== lutC – Lactate utilization protein C in Bacillus subtilis ==

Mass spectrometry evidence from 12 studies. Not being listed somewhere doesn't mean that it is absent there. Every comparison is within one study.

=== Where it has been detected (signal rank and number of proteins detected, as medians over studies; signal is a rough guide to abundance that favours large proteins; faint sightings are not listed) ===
cultured cells — no. 250 of 1700 (7 studies, 160 to 520)
pellicle biofilm — no. 960 of 2500 (1 study)
spores — no. 880 of 1800 (1 study)
spores and germinating cells — no. 1000 of 1500 (1 study)

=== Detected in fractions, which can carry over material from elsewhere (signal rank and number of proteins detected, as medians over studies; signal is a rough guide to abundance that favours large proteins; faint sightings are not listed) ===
cultured cells, cytosol — no. 150 of 930 (2 studies, 120 to 170)
cultured cells, soluble fraction — no. 290 of 1700 (1 study)

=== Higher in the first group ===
3% ethanol (60 min) vs untreated — Bacillus subtilis PY79 wild-type cells — 3.1-fold (n=3)
3% ethanol (60 min) vs untreated, in stressosome deletion strain — Bacillus subtilis PY79 cells with clean deletion of rsbRA-rsbS and all other stressosome components — 2.6-fold (n=3)
3% ethanol (60 min) vs untreated, in rsbRA/rsbS stop-codon strain — Bacillus subtilis PY79 cells with stop codons in rsbRA and rsbS and deletion of other stressosome components — 1.8-fold (n=3)
60 min at 54 °C vs before heat shock, wild type — Bacillus subtilis cultures grown in LB medium at 37 °C — 2.3-fold (n=3)
60 min at 54 °C vs before heat shock, ymcA deletion — Bacillus subtilis cultures grown in LB medium at 37 °C — 2.2-fold (n=3)
transition phase vs late exponential phase, ymcA deletion — Bacillus subtilis 168 cells grown in LB — 2.1-fold (n=4)
transition phase vs late exponential phase, (p)ppGpp0 mutant — Bacillus subtilis 168 cells grown in LB — 1.7-fold (n=4)

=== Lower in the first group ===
ymcA deletion vs wild type, 60 min after shift to 54 °C — Bacillus subtilis cultures grown in LB medium at 37 °C — 1.9-fold (n=3)
ymcA deletion vs wild type, late exponential phase — Bacillus subtilis 168 cells grown in LB — 2.9-fold (n=4)
ymcA deletion vs (p)ppGpp0 parent, late exponential phase — Bacillus subtilis 168 cells grown in LB — 3.9-fold (n=4)